**Francisella tularensis fabZ, 3-hydroxyacyl-[acyl-carrier-protein] dehydratase FabZ [A0Q7Y1]**

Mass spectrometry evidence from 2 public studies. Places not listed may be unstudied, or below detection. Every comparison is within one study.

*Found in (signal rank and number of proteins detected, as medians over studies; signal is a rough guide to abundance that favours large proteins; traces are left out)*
  cultured cells  #72 of 1300 (1 study)

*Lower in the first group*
  membrane-enriched fraction of Francisella tularensis subsp. novicida U112 cultures | lpxD1 null mutant vs wild type, both at 18 °C | 3.7-fold (n=3)
  membrane-enriched fraction of Francisella tularensis subsp. novicida U112 cultures | lpxD1 null mutant vs wild type, both at 21 °C | 1.7-fold (n=3)
  membrane-enriched fraction of Francisella tularensis subsp. novicida U112 cultures | lpxD1 null mutant vs wild type, both at 25 °C | 4.4-fold (n=3)
  membrane-enriched fraction of Francisella tularensis subsp. novicida U112 cultures | lpxD1 null mutant vs wild type, both at 37 °C | 44-fold (n=3)